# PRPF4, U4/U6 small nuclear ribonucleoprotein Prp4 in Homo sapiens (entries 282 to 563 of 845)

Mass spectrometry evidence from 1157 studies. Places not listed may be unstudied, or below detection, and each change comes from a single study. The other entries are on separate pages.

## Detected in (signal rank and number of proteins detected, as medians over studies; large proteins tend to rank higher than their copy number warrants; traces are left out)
- peripheral blood mononuclear cells	#1500 of 5900 (5 studies, 1300 to 2100)
- MDA-MB-468 cells	#1500 of 5600 (5 studies, 1300 to 1800)
- H460 cells	#1300 of 4800 (2 studies, 1200 to 1500)
- HD-MB03 cells	#1300 of 4300 (2 studies, 1200 to 1400)
- LNCaP cells	#1400 of 5000 (8 studies, middle half 1300 to 1700)
- placental villi (Homo sapiens with Zika virus)	#1100 of 3200 (1 study)
- SUP-T1 cells	#1000 of 2700 (2 studies, 840 to 1200)
- induced hepatocytes	#1500 of 5900 (1 study)
- cultured breast cell line	#1600 of 6900 (1 study)
- NCI-H1975 cells	#1500 of 5500 (2 studies, 1400 to 1500)
- pancreatic neuroendocrine neoplasm	#1700 of 7000 (1 study)
- PL-21 cells	#1500 of 5700 (1 study)
- A-498 cells	#1400 of 5300 (2 studies, 1400 to 1500)
- pericytes	#1600 of 6500 (1 study)
- Patu-T cells	#1000 of 2800 (1 study)
- CD4+ CAR-T cells	#1400 of 5100 (1 study)
- kidney tubular epithelial cells	#1900 of 9200 (1 study)
- DKFZ-BT40 cells	#1500 of 5600 (1 study)
- MOLT-16 cells	#1200 of 3400 (1 study)
- trophectoderm-like cells	#1900 of 8600 (1 study)
- A431/CCKBR cells	#1200 of 3500 (1 study)
- mesenchymal stem cells	#1700 of 6900 (2 studies)
- glioma stem cells	#1700 of 7000 (3 studies, 1500 to 1800)
- AML cells	#1600 of 6000 (3 studies, 1400 to 1700)
- OCI cells	#1100 of 2900 (1 study)
- brain microvascular endothelial cells	#1400 of 4900 (5 studies, 1300 to 1500)
- mammary epithelial and breast cancer cell lines	#1300 of 4300 (1 study)
- Hs 578T cells	#1500 of 5600 (2 studies, 1200 to 1800)
- breast cell lines	#980 of 2300 (1 study)
- NCM460 cells	#750 of 1300 (1 study)
- fibroblasts	#1500 of 5700 (6 studies, 1100 to 3400)
- pluripotent stem cell-derived neurons	#1300 of 4100 (1 study)
- thymus	#1100 of 3100 (1 study)
- NCI-H929 cells	#1900 of 8500 (1 study)
- SW480 cells	#1700 of 6700 (8 studies, middle half 1300 to 1800)
- iPSC-derived astrocytes (Homo sapiens with JC polyomavirus)	#1800 of 7600 (1 study)
- BxPC-3 cells	#1200 of 3300 (3 studies, 1100 to 1200)
- neuroblastoma cells	#1300 of 3800 (1 study)
- HPNE cells	#1400 of 4900 (1 study)
- RT-112 cells	#1000 of 2600 (2 studies)
- BJ-5ta cells	#1600 of 6400 (1 study)
- NCI-H1568 cells	#1700 of 7200 (1 study)
- BEAS-2B cells	#1500 of 5100 (2 studies)
- pancreatic duct-like organoids	#1500 of 5200 (2 studies, 1200 to 1800)
- UM-UC-3 cells	#1300 of 4100 (2 studies, 1200 to 1400)
- CHME3 cells	#1300 of 3800 (1 study)
- patient-derived glioblastoma cells	#1300 of 4100 (1 study)
- BeWo b30 cells	#1300 of 4000 (1 study)
- A549-hACE2 cells (Homo sapiens with Severe acute respiratory syndrome coronavirus 2)	#1700 of 6700 (1 study)
- HMy2.C1R cells	#1800 of 7700 (1 study)
- prostate tumor orthograft (Homo sapiens with Mus musculus)	#1100 of 3000 (1 study)
- MCF7-TR cells	#1200 of 3100 (1 study)
- A549-hACE2 cells	#1700 of 6700 (1 study)
- activated CD4+ T cells	#1200 of 3400 (1 study)
- SCC-25 cells	#1200 of 3300 (1 study)
- Panc-1 cells	#1700 of 6200 (6 studies, 1400 to 2000)
- HUVEC	#1700 of 6500 (5 studies, 1600 to 2400)
- SKM-1 cells	#1600 of 6000 (1 study)
- skin-derived mast cells	#1400 of 4100 (1 study)
- BT-20 cells	#1700 of 6000 (2 studies, 1100 to 2200)
- valve interstitial cells	#1900 of 7600 (1 study)
- regulatory T cells	#1200 of 3100 (1 study)
- ME-1 cells	#1600 of 5800 (1 study)
- CD3+ T cells	#1200 of 3100 (1 study)
- iPSC-derived dopaminergic neurons	#2000 of 8800 (1 study)
- tonsil	#1500 of 5000 (1 study)
- luminal progenitor cells	#1700 of 5800 (1 study)
- naive B cells	#1200 of 3300 (2 studies, 1200 to 1300)
- ACH-3P cells	#1100 of 2600 (1 study)
- telencephalic organoids	#1700 of 5900 (1 study)
- induced regulatory T cells	#1300 of 3500 (1 study)
- iPSC-derived macrophages	#1800 of 7200 (2 studies, 1400 to 2300)
- KM12C cells	#1800 of 6800 (1 study)
- LNCaP AI cells	#1800 of 6700 (1 study)
- lung tumor	#1600 of 5700 (4 studies, 1400 to 3700)
- T cells	#1400 of 4000 (5 studies, 1000 to 1800)
- iPSC-derived cardiomyocytes	#1700 of 6100 (6 studies, 1300 to 3000)
- A431 cells	#1700 of 6200 (4 studies, 960 to 1900)
- KM12SM cells	#1800 of 6700 (1 study)
- U251 cells	#1600 of 5400 (3 studies, 1400 to 1900)
- LGG275 astrocytoma cells	#1600 of 5300 (1 study)
- iPSC-derived astrocytes	#1800 of 6800 (4 studies, 1500 to 2700)
- pericytes (Homo sapiens with Severe acute respiratory syndrome coronavirus 2)	#1800 of 6500 (1 study)
- T-ALL cells	#1000 of 2100 (1 study)
- HBEC3-KT cells	#1500 of 4600 (1 study)
- ACHN cells	#1300 of 3400 (1 study)
- bone marrow mesenchymal stem cells	#1700 of 5500 (2 studies, 1400 to 1900)
- OE33 cells	#1500 of 4600 (2 studies, 970 to 2100)
- pericytes (Homo sapiens with Human immunodeficiency virus 1 with Severe acute respiratory syndrome coronavirus 2)	#1800 of 6500 (1 study)
- renal proximal tubular epithelial cells (Homo sapiens with BK polyomavirus)	#2000 of 7500 (1 study)
- iPS cells	#1300 of 3400 (5 studies, 1000 to 1500)
- SCaBER cells	#1700 of 5400 (1 study)
- trophoblast stem cells	#1600 of 5200 (2 studies, 1100 to 2100)
- conventional CD4+ T cells	#1200 of 3000 (1 study)
- cerebral organoids	#1700 of 5700 (8 studies, middle half 1000 to 2000)
- Huh1 cells	#1700 of 5900 (2 studies, 1700 to 1800)
- MNT-1 cells	#1700 of 5800 (2 studies, 1400 to 2000)
- T24 cells	#1200 of 3000 (3 studies, 1000 to 1600)
- renal proximal tubular epithelial cells	#2000 of 7500 (1 study)
- MCF10A cells	#1700 of 5600 (9 studies, middle half 1500 to 1800)
- SK-MEL-2 cells	#1900 of 6600 (1 study)
- CD34+ bone marrow cells	#1500 of 4100 (1 study)
- cortical plate	#1200 of 2600 (1 study)
- PEER cells	#1300 of 3400 (1 study)
- MEG-01 cells	#2000 of 7300 (2 studies, 1800 to 2100)
- QBI-293 cells	#1900 of 7000 (1 study)
- HK-2 cells	#1600 of 4600 (2 studies, 1400 to 1700)
- low-grade serous ovarian carcinoma cell lines	#1700 of 5500 (1 study)
- U2OS cells	#1600 of 4800 (20 studies, middle half 1200 to 2100)
- SNU-387 cells	#1800 of 6300 (2 studies, 1600 to 2100)
- T47D cells	#1500 of 4300 (8 studies, middle half 1200 to 1800)
- SK-BR-3 cells	#1700 of 5600 (3 studies, 1600 to 2000)
- ARPE-19 cells	#1900 of 6600 (2 studies, 1000 to 2700)
- 786-O cells	#1100 of 2200 (1 study)
- colorectal cancer organoids	#1800 of 6200 (3 studies, 1300 to 2000)
- HFFF2 cells	#1900 of 6700 (1 study)
- keratinocytes	#1500 of 4200 (4 studies, 810 to 1900)
- iPSC-derived neurons	#1900 of 6800 (6 studies, 990 to 3000)
- hepatic stellate cells	#1900 of 6400 (1 study)
- ovarian tumor	#2000 of 7300 (3 studies, 1900 to 3000)
- N/TERT keratinocytes	#1600 of 4700 (1 study)
- placenta barrier model	#2000 of 7000 (1 study)
- MFM223 and MDA-MB-231 cells	#2000 of 6900 (1 study)
- bone marrow plasma cells	#1700 of 4900 (2 studies, 1600 to 1800)
- ECRF24 cells	#1400 of 3300 (1 study)
- mammary xenograft tumor (Homo sapiens with Mus musculus)	#2100 of 8100 (1 study)
- THP-1 macrophages	#1700 of 4900 (7 studies, 1400 to 1900)
- midbrain organoids	#1900 of 6300 (1 study)
- MRC-5 cells (Homo sapiens with Simian adenovirus Y25 with Severe acute respiratory syndrome coronavirus 2)	#1800 of 5900 (1 study)
- glioblastoma primary cells	#1300 of 3200 (1 study)
- Ishikawa cells	#1700 of 5400 (2 studies, 1200 to 2300)
- MDA-MB-435 cells	#1100 of 2000 (1 study)
- glioblastoma cells	#1900 of 6400 (5 studies, 760 to 3300)
- induced neurons	#1800 of 5900 (5 studies, 620 to 2000)
- H1944 cells	#1200 of 2700 (1 study)
- pelvis bone marrow	#1800 of 5500 (1 study)
- BT-549 cells	#1800 of 5900 (4 studies, 1000 to 2200)
- iPSC-derived cardiomyocyte differentiation culture	#1600 of 4400 (1 study)
- C1R cells	#1100 of 2200 (1 study)
- BT40 cells	#1600 of 4600 (1 study)
- Ewing sarcoma xenograft tumors (Homo sapiens with Mus musculus)	#1800 of 5600 (1 study)
- brainstem organoids	#1300 of 3000 (1 study)
- HPDE cells	#1200 of 2500 (1 study)
- hematopoietic stem cells	#1400 of 3500 (1 study)
- SKOV3-IP1 cells	#1900 of 6300 (1 study)
- LPS141 cells	#2000 of 6600 (1 study)
- HEK293T cells (Homo sapiens with Severe acute respiratory syndrome coronavirus 2)	#1800 of 5200 (1 study)
- endothelial cells	#1600 of 4300 (1 study)
- pancreatic tumor	#2200 of 8200 (2 studies, 2000 to 2400)
- glioblastoma stem cells	#1300 of 2900 (2 studies, 1200 to 1500)
- C3A cells	#1400 of 3400 (1 study)
- LUHMES cells	#1700 of 4700 (2 studies, 1300 to 2100)
- H4 neuroglioma cells	#1500 of 3500 (1 study)
- iPSC-derived retinal pigment epithelium	#2200 of 7600 (1 study)
- NCI-H292 cells	#1100 of 2000 (1 study)
- LS174T cells	#1700 of 4700 (2 studies, 1200 to 2200)
- Caki-2 cells	#1400 of 3300 (1 study)
- WM239A cells	#2100 of 7200 (1 study)
- THP-1 cells (Homo sapiens with Mycobacterium marinum)	#1400 of 3100 (1 study)
- urothelial tumor cells	#1500 of 3700 (1 study)
- ERα-CALUX cells	#1700 of 4700 (1 study)
- 2102Ep cells	#1400 of 3200 (1 study)
- AML blasts	#1900 of 5800 (2 studies, 1400 to 2400)
- liver metastasis	#2100 of 7000 (1 study)
- colon organoids	#2200 of 7500 (1 study)
- Caco-2 cells	#1800 of 5200 (5 studies, 1200 to 2400)
- HepG2 cells	#1900 of 5800 (21 studies, middle half 1600 to 2000)
- brain organoids (Homo sapiens with Oropouche virus)	#1800 of 5200 (1 study)
- CHLA-266 cells	#1300 of 2700 (1 study)
- UPMM3 cells	#1500 of 3200 (1 study)
- chronic lymphocytic leukemia cells	#1600 of 3800 (3 studies, 1100 to 2500)
- HGEK-16 gingival keratinocytes	#1400 of 3100 (1 study)
- HGEK-16 gingival keratinocytes (Homo sapiens with Aggregatibacter aphrophilus with Aggregatibacter actinomycetemcomitans)	#1500 of 3300 (1 study)
- testis	#1900 of 5700 (1 study)
- pancreatic stellate cells	#1700 of 4200 (1 study)
- SK-OV-3 cells	#1700 of 4400 (4 studies, 1200 to 2700)
- epithelial cells	#1400 of 2900 (1 study)
- melanoma	#2200 of 7300 (3 studies, 1800 to 3000)
- cancer-associated fibroblasts	#2100 of 6700 (2 studies, 1400 to 2800)
- adipose-derived stem cells	#1400 of 3100 (1 study)
- oral squamous cell carcinoma	#1800 of 4600 (1 study)
- CHP-212 cells	#1100 of 1900 (1 study)
- HFF-1 cells (Homo sapiens with Human betaherpesvirus 5)	#1800 of 5100 (1 study)
- iPSC-derived midbrain progenitor cells	#2100 of 6700 (1 study)
- H292 cells	#1100 of 1700 (1 study)
- brain endothelial cells	#2400 of 8500 (1 study)
- monocytes	#1500 of 3400 (2 studies, 1400 to 1600)
- NUGC cells	#1200 of 2200 (1 study)
- A549-ACE2 cells (Homo sapiens with Severe acute respiratory syndrome-related coronavirus)	#2000 of 5700 (1 study)
- pancreas	#1800 of 4500 (5 studies, 1400 to 1900)
- H1792 cells	#1400 of 2900 (1 study)
- LX-2 cells	#2200 of 7300 (2 studies, 2100 to 2400)
- neuroepithelial stem cells	#1500 of 3200 (1 study)
- breast tumor	#1800 of 4600 (5 studies, 990 to 2100)
- HGEK-16 gingival keratinocytes (Homo sapiens with Aggregatibacter aphrophilus)	#1500 of 3300 (1 study)
- CD8+ T cells	#1400 of 2600 (3 studies, 900 to 1400)
- internal thoracic artery endothelial cells	#1500 of 3000 (1 study)
- HGEK-16 gingival keratinocytes (Homo sapiens with Aggregatibacter actinomycetemcomitans)	#1500 of 3300 (1 study)
- PL45 cells	#1300 of 2500 (1 study)
- A549-ACE2 cells (Homo sapiens with Severe acute respiratory syndrome coronavirus 2)	#2000 of 5700 (3 studies, 1300 to 2300)
- imBMEP-A cells	#1600 of 3500 (1 study)
- NCI-H838 cells	#1500 of 3100 (1 study)
- OMM2.5 cells	#1600 of 3400 (1 study)
- lung endothelial cells	#2500 of 8500 (1 study)
- cortical organoids	#1900 of 4900 (4 studies, 1600 to 3200)
- head and neck squamous cell carcinoma tumor	#2600 of 9200 (1 study)
- CuFi-5 cells	#1600 of 3700 (1 study)
- IMR-32 cells	#1500 of 3200 (1 study)
- RERF-LC-KJ cells	#1500 of 3300 (1 study)
- neural stem cell spheroids	#1400 of 2600 (1 study)
- MRC-5 cells	#1900 of 4700 (2 studies, 1800 to 2000)
- aortic smooth muscle cells	#2000 of 5300 (1 study)
- HMEC-1 cells	#1600 of 3300 (1 study)
- iPSC-derived cortical neurons	#2000 of 5500 (2 studies, 1400 to 2600)
- cultured adipocytes	#2100 of 6000 (1 study)
- kidney endothelial cells	#2500 of 8500 (1 study)
- organotypic epidermis	#2200 of 6700 (1 study)
- HCC1937 cells	#1800 of 4100 (1 study)
- H1975 cells	#1500 of 3000 (1 study)
- 143B cells	#1900 of 4500 (1 study)
- prostate cancer organoids	#2300 of 7100 (1 study)
- Caki-1 cells	#1500 of 2800 (2 studies, 1400 to 1500)
- A549-ACE2 cells	#2100 of 5700 (3 studies, 1300 to 2200)
- BT12 cells	#1300 of 2400 (1 study)
- UMRC-2 cells	#1400 of 2400 (1 study)
- bronchial epithelial cells (Homo sapiens with Severe acute respiratory syndrome-related coronavirus)	#2100 of 5400 (1 study)
- AMO-1 cells	#2000 of 5300 (1 study)
- JHOC-5 cells	#2300 of 6900 (2 studies, 2000 to 2600)
- colon cancer cells	#2200 of 6100 (1 study)
- enteroids	#2200 of 6300 (1 study)
- monocytes (Homo sapiens with Zika virus)	#1500 of 2800 (1 study)
- triple-negative breast cancer cells	#1300 of 2300 (1 study)
- HPAF-II cells	#1500 of 2700 (3 studies, 1300 to 1700)
- bronchial epithelial cells (Homo sapiens with Severe acute respiratory syndrome coronavirus 2)	#2100 of 5400 (1 study)
- bone marrow leukemic blasts	#1300 of 2200 (1 study)
- HepAD38 cells	#1900 of 4400 (1 study)
- Flp-In T-REx 293 cells	#2600 of 8300 (1 study)
- MKN cells	#1300 of 2200 (1 study)
- aortic endothelial cells	#2200 of 6100 (2 studies, 1900 to 2600)
- H1688 cells	#1300 of 2200 (1 study)
- granulosa cells	#2100 of 5200 (2 studies, 1900 to 2200)
- endothelial colony forming cells	#2600 of 8300 (1 study)
- SW1463 cells	#2700 of 8600 (1 study)
- differentiated neurons	#1600 of 3200 (1 study)
- coronary artery endothelial cells	#2000 of 4700 (3 studies, 1700 to 2400)
- CD8+ T cell clones	#1500 of 2800 (1 study)
- SUIT-2.028 cells	#1200 of 1700 (1 study)
- breast	#2400 of 6600 (2 studies, 1400 to 3300)
- SUIT-2 cells	#1400 of 2300 (2 studies)
- KGN cells	#1900 of 4100 (3 studies, 1600 to 2300)
- IMR-90 cells	#2500 of 7500 (1 study)
- pancreatic islets	#2000 of 4700 (3 studies, 2000 to 2100)
- epidermis of skin equivalent	#1800 of 3700 (1 study)
- NIH:OVCAR-3 cells	#2100 of 4900 (1 study)
- trophectoderm stem cells	#1600 of 3000 (1 study)
- intrahepatic cholangiocarcinoma cell lines	#1500 of 2700 (1 study)
- NCI-H2030 cells	#2200 of 5600 (2 studies, 2100 to 2300)
- HCT-15 cells	#2300 of 5900 (2 studies, 630 to 3900)
- Hs 766T cells	#1300 of 2100 (1 study)
- Capan-2 cells	#1400 of 2400 (3 studies, 1300 to 1800)
- SQ20B cells	#1700 of 3200 (1 study)
- choroid plexus organoids	#2300 of 6300 (1 study)
- RPE1 cells	#1800 of 3800 (4 studies, 1600 to 2200)
- cholangiocytes	#2600 of 7500 (1 study)
- intermediate monocytes	#1900 of 4100 (1 study)
- IGROV1 cells	#2100 of 5200 (1 study)
- SCC61 cells	#1700 of 3300 (1 study)
- bone marrow mesenchymal stromal cells	#2300 of 5800 (1 study)
- kidney tubules	#2100 of 5000 (1 study)
- spleen	#1700 of 3200 (1 study)
- UPMM2 cells	#1600 of 3000 (1 study)
- HFF-1 cells	#2100 of 4700 (4 studies, 1800 to 2800)
- RPTEC/TERT1 cells	#1700 of 3300 (2 studies, 1300 to 2100)
- SU-DIPGXIII cells	#1500 of 2600 (1 study)
- SK-HEP-1 cells	#1800 of 3600 (1 study)
- RMG-1 cells	#1500 of 2500 (1 study)
- Huh7 xenograft tumor (Homo sapiens with Mus musculus)	#2000 of 4400 (1 study)
- 451Lu cells	#1900 of 4000 (1 study)
- cardiac endothelial cells	#2800 of 8400 (1 study)
- foreskin fibroblasts	#1700 of 3000 (3 studies, 1400 to 1800)
- EBC-1 cells	#2500 of 7100 (1 study)
- mesangial cells	#2500 of 6800 (1 study)